**Polar metabolites in pooled human urine by HILIC LC-MS, negative ionization**

A pooled human urine reference material was precipitated with acetonitrile. It was analysed by hydrophilic interaction chromatography with high-resolution mass spectrometry in negative ion mode. The annotated set is small and centred on organic acids and purine derivatives.

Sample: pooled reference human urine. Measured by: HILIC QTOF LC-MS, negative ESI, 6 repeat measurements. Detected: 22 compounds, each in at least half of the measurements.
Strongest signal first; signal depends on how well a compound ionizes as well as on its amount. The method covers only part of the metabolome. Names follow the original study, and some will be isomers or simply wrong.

3-Hydroxybutyric acid; 5-Acetylamino-6-formylamino-3-methyluracil; 4-Pyridoxic acid; 1,3,7-Trimethyluric acid; 1,7-Dimethyluric acid; Hydroxyphenylacetic acid; Uric acid; Alloxanthine or Xanthine; Mesaconic acid; N-Methyl-D-aspartic acid; Phenyllactic acid; Allantoin; Maltose; 5-Hydroxyindoleacetic acid; Proline; Hippuric acid; S-Adenosylmethionine; O-Acetylserine; Isoleucine; Pipecolic acid; Mandelic acid; Cytosine.

The ketone body 3-hydroxybutyric acid gives the strongest signal. Caffeine metabolites, including 5-acetylamino-6-formylamino-3-methyluracil and methyluric acids, are prominent. Hippuric acid, usually among the most concentrated urinary metabolites, ranks low, so intensities here are a poor guide to concentration.